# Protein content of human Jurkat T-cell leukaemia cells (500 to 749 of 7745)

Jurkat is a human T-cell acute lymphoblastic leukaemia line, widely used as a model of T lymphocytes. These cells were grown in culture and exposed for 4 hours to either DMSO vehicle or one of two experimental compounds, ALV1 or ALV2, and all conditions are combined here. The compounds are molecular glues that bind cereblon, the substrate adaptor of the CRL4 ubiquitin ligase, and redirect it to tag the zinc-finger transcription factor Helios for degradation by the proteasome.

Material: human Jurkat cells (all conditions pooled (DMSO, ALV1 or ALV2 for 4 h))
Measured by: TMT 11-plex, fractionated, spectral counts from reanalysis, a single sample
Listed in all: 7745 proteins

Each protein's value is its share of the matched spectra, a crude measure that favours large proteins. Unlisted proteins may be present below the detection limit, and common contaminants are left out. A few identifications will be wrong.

500. (E3-independent) E2 ubiquitin-conjugating enzyme (UBE2O) [Q9C0C9]: 350 ppm
501. Activated RNA polymerase II transcriptional coactivator p15 (SUB1) [P53999]: 350 ppm
502. 26S proteasome regulatory subunit 10B (PSMC6) [P62333]: 350 ppm
503. DNA polymerase delta catalytic subunit (POLD1) [P28340]: 350 ppm
504. ATP-dependent RNA helicase DDX18 (DDX18) [Q9NVP1]: 350 ppm
505. pre-mRNA 3' end processing protein WDR33 (WDR33) [Q9C0J8]: 350 ppm
506. Nuclear pore complex protein Nup133 (NUP133) [Q8WUM0]: 350 ppm
507. Transcription elongation regulator 1 (TCERG1) [O14776]: 350 ppm
508. Dolichyl-diphosphooligosaccharide--protein glycosyltransferase subunit 1 (RPN1) [P04843]: 350 ppm
509. Protein TASOR (TASOR) [Q9UK61]: 350 ppm
510. Eukaryotic translation initiation factor 3 subunit F (EIF3F) [O00303]: 350 ppm
511. Prolyl endopeptidase (PREP) [P48147]: 350 ppm
512. Trifunctional enzyme subunit alpha, mitochondrial (HADHA) [P40939]: 350 ppm
513. Cleavage and polyadenylation specificity factor subunit 1 (CPSF1) [Q10570]: 350 ppm
514. MICOS complex subunit MIC60 (IMMT) [Q16891]: 350 ppm
515. ELAV-like protein 1 (ELAVL1) [Q15717]: 350 ppm
516. RNA-binding protein 12 (RBM12) [Q9NTZ6]: 350 ppm
517. Lymphoid-specific helicase (HELLS) [Q9NRZ9]: 350 ppm
518. Clustered mitochondria protein homolog (CLUH) [O75153]: 350 ppm
519. General vesicular transport factor p115 (USO1) [O60763]: 350 ppm
520. Small ribosomal subunit protein eS4, X isoform (RPS4X) [P62701]: 340 ppm
521. E3 ubiquitin-protein ligase MYCBP2 (MYCBP2) [O75592]: 340 ppm
522. U4/U6.U5 tri-snRNP-associated protein 1 (SART1) [O43290]: 340 ppm
523. Nucleolar pre-ribosomal-associated protein 1 (URB1) [O60287]: 340 ppm
524. Ubiquitin carboxyl-terminal hydrolase 34 (USP34) [Q70CQ2]: 340 ppm
525. Coatomer subunit delta (ARCN1) [P48444]: 340 ppm
526. Drebrin (DBN1) [Q16643]: 340 ppm
527. Serine/threonine-protein kinase mTOR (MTOR) [P42345]: 340 ppm
528. Gem-associated protein 5 (GEMIN5) [Q8TEQ6]: 340 ppm
529. Ubiquitin carboxyl-terminal hydrolase 11 (USP11) [P51784]: 340 ppm
530. Protein phosphatase 1 regulatory subunit 12A (PPP1R12A) [O14974]: 340 ppm
531. Tyrosine-protein kinase Lck (LCK) [P06239]: 340 ppm
532. Protein mono-ADP-ribosyltransferase PARP14 (PARP14) [Q460N5]: 340 ppm
533. Inositol 1,4,5-trisphosphate-gated calcium channel ITPR2 (ITPR2) [Q14571]: 340 ppm
534. Lamin-B2 (LMNB2) [Q03252]: 340 ppm
535. Signal transducer and activator of transcription 1-alpha/beta (STAT1) [P42224]: 340 ppm
536. Kinesin-like protein KIF2C (KIF2C) [Q99661]: 340 ppm
537. E3 ubiquitin-protein ligase BRE1A (RNF20) [Q5VTR2]: 340 ppm
538. TATA-binding protein-associated factor 2N (TAF15) [Q92804]: 340 ppm
539. Large proline-rich protein BAG6 (BAG6) [P46379]: 340 ppm
540. Asparagine--tRNA ligase, cytoplasmic (NARS1) [O43776]: 340 ppm
541. Large ribosomal subunit protein eL6 (RPL6) [Q02878]: 340 ppm
542. Thioredoxin reductase 1, cytoplasmic (TXNRD1) [Q16881]: 340 ppm
543. von Willebrand factor A domain-containing protein 8 (VWA8) [A3KMH1]: 340 ppm
544. Arginine--tRNA ligase, cytoplasmic (RARS1) [P54136]: 340 ppm
545. PH-interacting protein (PHIP) [Q8WWQ0]: 340 ppm
546. 14-3-3 protein gamma (YWHAG) [P61981]: 340 ppm
547. Small ribosomal subunit protein eS21 (RPS21) [P63220]: 330 ppm
548. Cytoplasmic FMR1-interacting protein 1 (CYFIP1) [Q7L576]: 330 ppm
549. Alpha-actinin-1 (ACTN1) [P12814]: 330 ppm
550. Ubiquitin carboxyl-terminal hydrolase 47 (USP47) [Q96K76]: 330 ppm
551. Mediator of RNA polymerase II transcription subunit 1 (MED1) [Q15648]: 330 ppm
552. S-adenosylmethionine synthase isoform type-2 (MAT2A) [P31153]: 330 ppm
553. Histone-lysine N-methyltransferase 2D (KMT2D) [O14686]: 330 ppm
554. 26S proteasome regulatory subunit 4 (PSMC1) [P62191]: 330 ppm
555. Large ribosomal subunit protein eL32 (RPL32) [P62910]: 330 ppm
556. Xaa-Pro aminopeptidase 1 (XPNPEP1) [Q9NQW7]: 330 ppm
557. Condensin complex subunit 2 (NCAPH) [Q15003]: 330 ppm
558. MAX gene-associated protein (MGA) [Q8IWI9]: 330 ppm
559. Puromycin-sensitive aminopeptidase (NPEPPS) [P55786]: 330 ppm
560. Zinc finger ZZ-type and EF-hand domain-containing protein 1 (ZZEF1) [O43149]: 330 ppm
561. Golgi-specific brefeldin A-resistance guanine nucleotide exchange factor 1 (GBF1) [Q92538]: 330 ppm
562. Thymidylate synthase (TYMS) [P04818]: 330 ppm
563. Actin-related protein 2/3 complex subunit 2 (ARPC2) [O15144]: 330 ppm
564. Bromodomain-containing protein 4 (BRD4) [O60885]: 330 ppm
565. Tyrosine-protein kinase BAZ1B (BAZ1B) [Q9UIG0]: 330 ppm
566. Amino acid transporter heavy chain SLC3A2 (SLC3A2) [P08195]: 330 ppm
567. Splicing factor 3A subunit 3 (SF3A3) [Q12874]: 330 ppm
568. DNA ligase 1 (LIG1) [P18858]: 330 ppm
569. E1A-binding protein p400 (EP400) [Q96L91]: 330 ppm
570. Fumarate hydratase, mitochondrial (FH) [P07954]: 330 ppm
571. Proteasome subunit alpha type-3 (PSMA3) [P25788]: 330 ppm
572. Cell division cycle 5-like protein (CDC5L) [Q99459]: 330 ppm
573. Helicase MOV-10 (MOV10) [Q9HCE1]: 330 ppm
574. Chromodomain-helicase-DNA-binding protein 3 (CHD3) [Q12873]: 330 ppm
575. Cysteine--tRNA ligase, cytoplasmic (CARS1) [P49589]: 330 ppm
576. Huntingtin (HTT) [P42858]: 330 ppm
577. Fanconi anemia group I protein (FANCI) [Q9NVI1]: 330 ppm
578. Spliceosome associated factor 3, U4/U6 recycling protein (SART3) [Q15020]: 330 ppm
579. Ribonuclease inhibitor (RNH1) [P13489]: 330 ppm
580. 26S proteasome non-ATPase regulatory subunit 13 (PSMD13) [Q9UNM6]: 330 ppm
581. E3 ubiquitin-protein ligase TRIP12 (TRIP12) [Q14669]: 320 ppm
582. Thimet oligopeptidase (THOP1) [P52888]: 320 ppm
583. Calpain-1 catalytic subunit (CAPN1) [P07384]: 320 ppm
584. Phospholipase A-2-activating protein (PLAA) [Q9Y263]: 320 ppm
585. Small ribosomal subunit protein eS10 (RPS10) [P46783]: 320 ppm
586. Myosin light polypeptide 6 (MYL6) [P60660]: 320 ppm
587. Activating signal cointegrator 1 complex subunit 3 (ASCC3) [Q8N3C0]: 320 ppm
588. Ubiquitin-conjugating enzyme E2 variant 2 (UBE2V2) [Q15819]: 320 ppm
589. Septin-1 (SEPTIN1) [Q8WYJ6]: 320 ppm
590. Cyclin-dependent kinase 6 (CDK6) [Q00534]: 320 ppm
591. Poly(rC)-binding protein 2 (PCBP2) [Q15366]: 320 ppm
592. Nuclear pore complex protein Nup155 (NUP155) [O75694]: 320 ppm
593. Sterol carrier protein 2 (SCP2) [P22307]: 320 ppm
594. Methionine--tRNA ligase, cytoplasmic (MARS1) [P56192]: 320 ppm
595. 1-phosphatidylinositol 3-phosphate 5-kinase (PIKFYVE) [Q9Y2I7]: 320 ppm
596. Squalene synthase (FDFT1) [P37268]: 320 ppm
597. Zinc finger RNA-binding protein (ZFR) [Q96KR1]: 320 ppm
598. Lysine-specific demethylase 3B (KDM3B) [Q7LBC6]: 320 ppm
599. ATP-dependent RNA helicase DDX42 (DDX42) [Q86XP3]: 320 ppm
600. NBAS subunit of NRZ tethering complex (NBAS) [A2RRP1]: 320 ppm
601. Hydroxymethylglutaryl-CoA synthase, cytoplasmic (HMGCS1) [Q01581]: 320 ppm
602. RNA-binding protein 8A (RBM8A) [Q9Y5S9]: 320 ppm
603. Small ribosomal subunit protein uS11 (RPS14) [P62263]: 320 ppm
604. Dual E2 ubiquitin-conjugating enzyme/E3 ubiquitin-protein ligase BIRC6 (BIRC6) [Q9NR09]: 320 ppm
605. Serine/threonine-protein kinase SMG1 (SMG1) [Q96Q15]: 320 ppm
606. Macrophage migration inhibitory factor (MIF) [P14174]: 320 ppm
607. STE20-like serine/threonine-protein kinase (SLK) [Q9H2G2]: 320 ppm
608. Large ribosomal subunit protein uL1 (RPL10A) [P62906]: 320 ppm
609. GTPase-activating protein and VPS9 domain-containing protein 1 (GAPVD1) [Q14C86]: 310 ppm
610. Rho guanine nucleotide exchange factor 6 (ARHGEF6) [Q15052]: 310 ppm
611. V-type proton ATPase catalytic subunit A (ATP6V1A) [P38606]: 310 ppm
612. WD repeat-containing protein 36 (WDR36) [Q8NI36]: 310 ppm
613. Actin-related protein 2/3 complex subunit 1B (ARPC1B) [O15143]: 310 ppm
614. Signal recognition particle subunit SRP54 (SRP54) [P61011]: 310 ppm
615. Exosome complex component 10 (EXOSC10) [Q01780]: 310 ppm
616. Eukaryotic translation initiation factor 2 subunit 3 (EIF2S3) [P41091]: 310 ppm
617. Chromosome-associated kinesin KIF4A (KIF4A) [O95239]: 310 ppm
618. Tubulin-specific chaperone A (TBCA) [O75347]: 310 ppm
619. Cell division cycle and apoptosis regulator protein 1 (CCAR1) [Q8IX12]: 310 ppm
620. Protein PRRC2A (PRRC2A) [P48634]: 310 ppm
621. Pre-mRNA-processing factor 40 homolog A (PRPF40A) [O75400]: 310 ppm
622. Small ribosomal subunit protein eS8 (RPS8) [P62241]: 310 ppm
623. Transportin-1 (TNPO1) [Q92973]: 310 ppm
624. Protein DEK (DEK) [P35659]: 310 ppm
625. Transcriptional regulator ATRX (ATRX) [P46100]: 310 ppm
626. Pumilio homolog 1 (PUM1) [Q14671]: 310 ppm
627. CDK5 regulatory subunit-associated protein 2 (CDK5RAP2) [Q96SN8]: 310 ppm
628. Flap endonuclease 1 (FEN1) [P39748]: 310 ppm
629. Septin-7 (SEPTIN7) [Q16181]: 310 ppm
630. Beta-catenin-like protein 1 (CTNNBL1) [Q8WYA6]: 310 ppm
631. Zinc phosphodiesterase ELAC protein 2 (ELAC2) [Q9BQ52]: 310 ppm
632. Endoplasmic reticulum aminopeptidase 1 (ERAP1) [Q9NZ08]: 310 ppm
633. Importin subunit alpha-1 (KPNA2) [P52292]: 310 ppm
634. Breast cancer type 2 susceptibility protein (BRCA2) [P51587]: 310 ppm
635. Ribosome-binding protein 1 (RRBP1) [Q9P2E9]: 310 ppm
636. Targeting protein for Xklp2 (TPX2) [Q9ULW0]: 310 ppm
637. Neurofibromin (NF1) [P21359]: 310 ppm
638. Golgi apparatus protein 1 (GLG1) [Q92896]: 310 ppm
639. SAFB-like transcription modulator (SLTM) [Q9NWH9]: 300 ppm
640. THO complex subunit 1 (THOC1) [Q96FV9]: 300 ppm
641. Aspartate aminotransferase, mitochondrial (GOT2) [P00505]: 300 ppm
642. Tubulin--tyrosine ligase-like protein 12 (TTLL12) [Q14166]: 300 ppm
643. Integrator complex subunit 1 (INTS1) [Q8N201]: 300 ppm
644. Helicase-like transcription factor (HLTF) [Q14527]: 300 ppm
645. Actin-like protein 6A (ACTL6A) [O96019]: 300 ppm
646. Phosphopentomutase (PGM2) [Q96G03]: 300 ppm
647. Dynein light chain 1, cytoplasmic (DYNLL1) [P63167]: 300 ppm
648. U1 small nuclear ribonucleoprotein A (SNRPA) [P09012]: 300 ppm
649. Heterogeneous nuclear ribonucleoprotein A0 (HNRNPA0) [Q13151]: 300 ppm
650. Protein flightless-1 homolog (FLII) [Q13045]: 300 ppm
651. DNA ligase 3 (LIG3) [P49916]: 300 ppm
652. Pinin (PNN) [Q9H307]: 300 ppm
653. U1 small nuclear ribonucleoprotein 70 kDa (SNRNP70) [P08621]: 300 ppm
654. Glutamate dehydrogenase 1, mitochondrial (GLUD1) [P00367]: 300 ppm
655. Peptidyl-prolyl cis-trans isomerase B (PPIB) [P23284]: 300 ppm
656. Thyroid hormone receptor-associated protein 3 (THRAP3) [Q9Y2W1]: 300 ppm
657. Proteasome subunit beta type-8 (PSMB8) [P28062]: 300 ppm
658. Phosphatidylethanolamine-binding protein 1 (PEBP1) [P30086]: 300 ppm
659. Peroxiredoxin-6 (PRDX6) [P30041]: 300 ppm
660. Plasma membrane calcium-transporting ATPase 4 (ATP2B4) [P23634]: 300 ppm
661. Polypeptide N-acetylgalactosaminyltransferase 2 (GALNT2) [Q10471]: 300 ppm
662. Eukaryotic translation initiation factor 3 subunit M (EIF3M) [Q7L2H7]: 300 ppm
663. Lysine-specific histone demethylase 1A (KDM1A) [O60341]: 300 ppm
664. Core histone macro-H2A.1 (MACROH2A1) [O75367]: 300 ppm
665. Protocadherin Fat 1 (FAT1) [Q14517]: 300 ppm
666. Symplekin (SYMPK) [Q92797]: 300 ppm
667. Centrosome-associated protein CEP250 (CEP250) [Q9BV73]: 300 ppm
668. Cullin-1 (CUL1) [Q13616]: 300 ppm
669. E3 ubiquitin-protein ligase UHRF1 (UHRF1) [Q96T88]: 300 ppm
670. WD40 repeat-containing protein SMU1 (SMU1) [Q2TAY7]: 300 ppm
671. Ubiquilin-2 (UBQLN2) [Q9UHD9]: 300 ppm
672. Peroxisomal multifunctional enzyme type 2 (HSD17B4) [P51659]: 300 ppm
673. Large ribosomal subunit protein uL16 (RPL10) [P27635]: 300 ppm
674. Nuclear autoantigen Sp-100 (SP100) [P23497]: 300 ppm
675. Na(+)/H(+) exchange regulatory cofactor NHE-RF1 (NHERF1) [O14745]: 300 ppm
676. Tyrosine-protein kinase CSK (CSK) [P41240]: 300 ppm
677. Replication factor C subunit 2 (RFC2) [P35250]: 300 ppm
678. 26S proteasome regulatory subunit 6B (PSMC4) [P43686]: 290 ppm
679. ATPase family AAA domain-containing protein 2 (ATAD2) [Q6PL18]: 290 ppm
680. Exosome complex exonuclease RRP44 (DIS3) [Q9Y2L1]: 290 ppm
681. Glutathione S-transferase omega-1 (GSTO1) [P78417]: 290 ppm
682. Polyribonucleotide nucleotidyltransferase 1, mitochondrial (PNPT1) [Q8TCS8]: 290 ppm
683. Cytosolic non-specific dipeptidase (CNDP2) [Q96KP4]: 290 ppm
684. Caprin-1 (CAPRIN1) [Q14444]: 290 ppm
685. PC4 and SFRS1-interacting protein (PSIP1) [O75475]: 290 ppm
686. Prostaglandin E synthase 3 (PTGES3) [Q15185]: 290 ppm
687. Mitotic checkpoint serine/threonine-protein kinase BUB1 beta (BUB1B) [O60566]: 290 ppm
688. DNA polymerase alpha catalytic subunit (POLA1) [P09884]: 290 ppm
689. NAD(P) transhydrogenase, mitochondrial (NNT) [Q13423]: 290 ppm
690. Serine/threonine-protein kinase OSR1 (OXSR1) [O95747]: 290 ppm
691. Glycogen phosphorylase, brain form (PYGB) [P11216]: 290 ppm
692. Ubiquitin-protein ligase E3A (UBE3A) [Q05086]: 290 ppm
693. Structural maintenance of chromosomes protein 6 (SMC6) [Q96SB8]: 290 ppm
694. AT-rich interactive domain-containing protein 2 (ARID2) [Q68CP9]: 290 ppm
695. SUMO-activating enzyme subunit 1 (SAE1) [Q9UBE0]: 290 ppm
696. DNA topoisomerase 1 (TOP1) [P11387]: 290 ppm
697. Rho GDP-dissociation inhibitor 1 (ARHGDIA) [P52565]: 290 ppm
698. Transcription factor 20 (TCF20) [Q9UGU0]: 290 ppm
699. Kinesin light chain 1 (KLC1) [Q07866]: 290 ppm
700. WD repeat-containing protein 3 (WDR3) [Q9UNX4]: 290 ppm
701. S-formylglutathione hydrolase (ESD) [P10768]: 290 ppm
702. Condensin-2 complex subunit D3 (NCAPD3) [P42695]: 290 ppm
703. Nucleolar protein 58 (NOP58) [Q9Y2X3]: 290 ppm
704. Hematopoietic lineage cell-specific protein (HCLS1) [P14317]: 290 ppm
705. Bromodomain adjacent to zinc finger domain protein 1A (BAZ1A) [Q9NRL2]: 290 ppm
706. Eukaryotic translation initiation factor 4B (EIF4B) [P23588]: 290 ppm
707. Kinetochore-associated protein 1 (KNTC1) [P50748]: 290 ppm
708. Formin-binding protein 1 (FNBP1) [Q96RU3]: 290 ppm
709. HBS1-like protein (HBS1L) [Q9Y450]: 290 ppm
710. Mitotic checkpoint protein BUB3 (BUB3) [O43684]: 290 ppm
711. Interleukin enhancer-binding factor 2 (ILF2) [Q12905]: 290 ppm
712. Dynamin-1-like protein (DNM1L) [O00429]: 290 ppm
713. Synaptic vesicle membrane protein VAT-1 homolog (VAT1) [Q99536]: 290 ppm
714. Presequence protease, mitochondrial (PITRM1) [Q5JRX3]: 280 ppm
715. COP9 signalosome complex subunit 3 (COPS3) [Q9UNS2]: 280 ppm
716. Signal recognition particle subunit SRP72 (SRP72) [O76094]: 280 ppm
717. Splicing factor U2AF 65 kDa subunit (U2AF2) [P26368]: 280 ppm
718. Extended synaptotagmin-2 (ESYT2) [A0FGR8]: 280 ppm
719. Heterogeneous nuclear ribonucleoprotein U-like protein 1 (HNRNPUL1) [Q9BUJ2]: 280 ppm
720. Proto-oncogene vav (VAV1) [P15498]: 280 ppm
721. Large ribosomal subunit protein P2 (RPLP2) [P05387]: 280 ppm
722. Protein transport protein Sec24C (SEC24C) [P53992]: 280 ppm
723. Arf-GAP with coiled-coil, ANK repeat and PH domain-containing protein 1 (ACAP1) [Q15027]: 280 ppm
724. Nuclear cap-binding protein subunit 1 (NCBP1) [Q09161]: 280 ppm
725. Nucleoside diphosphate kinase A (NME1) [P15531]: 280 ppm
726. Beta/gamma crystallin domain-containing protein 1 (CRYBG1) [Q9Y4K1]: 280 ppm
727. Serine/threonine-protein phosphatase 6 regulatory subunit 3 (PPP6R3) [Q5H9R7]: 280 ppm
728. CYFIP-related Rac1 interactor B (CYRIB) [Q9NUQ9]: 280 ppm
729. ATPase family gene 2 protein homolog A (AFG2A) [Q8NB90]: 280 ppm
730. Cullin-3 (CUL3) [Q13618]: 280 ppm
731. Splicing factor 1 (SF1) [Q15637]: 280 ppm
732. Apoptosis inhibitor 5 (API5) [Q9BZZ5]: 280 ppm
733. Non-selective voltage-gated ion channel VDAC2 (VDAC2) [P45880]: 280 ppm
734. RNA-binding protein 10 (RBM10) [P98175]: 280 ppm
735. Methylosome subunit pICln (CLNS1A) [P54105]: 280 ppm
736. Metastasis-associated protein MTA2 (MTA2) [O94776]: 280 ppm
737. Centrosomal protein of 170 kDa (CEP170) [Q5SW79]: 280 ppm
738. Exportin-T (XPOT) [O43592]: 280 ppm
739. Heat shock 70 kDa protein 1A (HSPA1A) [P0DMV8]: 280 ppm
740. Zinc finger MYM-type protein 4 (ZMYM4) [Q5VZL5]: 280 ppm
741. Acylamino-acid-releasing enzyme (APEH) [P13798]: 280 ppm
742. Bcl-2-associated transcription factor 1 (BCLAF1) [Q9NYF8]: 280 ppm
743. Protein phosphatase 1G (PPM1G) [O15355]: 280 ppm
744. Serine/threonine-protein phosphatase 5 (PPP5C) [P53041]: 280 ppm
745. ATP-dependent DNA/RNA helicase DHX36 (DHX36) [Q9H2U1]: 280 ppm
746. Unconventional myosin-Ib (MYO1B) [O43795]: 280 ppm
747. Glutathione reductase, mitochondrial (GSR) [P00390]: 280 ppm
748. Delta-1-pyrroline-5-carboxylate synthase (ALDH18A1) [P54886]: 280 ppm
749. Probable ATP-dependent RNA helicase DDX27 (DDX27) [Q96GQ7]: 280 ppm